## dmxl2 DmX-like protein 2 in Danio rerio [U5U756]

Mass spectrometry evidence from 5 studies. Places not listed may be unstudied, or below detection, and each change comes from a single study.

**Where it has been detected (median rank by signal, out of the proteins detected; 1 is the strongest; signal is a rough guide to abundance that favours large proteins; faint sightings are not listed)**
  larval trunk  no. 1100 of 6800 (1 study)
  telencephalon  no. 440 of 700 (1 study)
  larva  no. 1300 of 6000 (1 study)
  eye  no. 1100 of 2700 (1 study)
  PAC2 cells  no. 3800 of 6400 (1 study)

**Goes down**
  zebrafish PAC2 embryonic cell line cultured cells; day 28 (late stationary phase) vs day 4 (early exponential phase): 1.7× (n=3)
  zebrafish PAC2 embryonic cell line cultured cells; day 18 (early stationary phase) vs day 7 (mid-exponential phase): 1.5× (n=3)